Cricetulus griseus Metastasis-associated protein MTA3 (I79_001564)

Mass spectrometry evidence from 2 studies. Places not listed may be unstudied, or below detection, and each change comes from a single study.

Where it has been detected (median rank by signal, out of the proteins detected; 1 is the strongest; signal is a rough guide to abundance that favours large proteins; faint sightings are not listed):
* CHO-K1 cells  #1500 of 5500 (1 study)
* CHO-K1GS cells  #1900 of 4700 (1 study)

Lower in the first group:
* non-antibody-producing CHO-K1GS cells grown in shake-flask culture; stationary phase (168 h) vs exponential growth phase (96 h): 1.8x (n=4)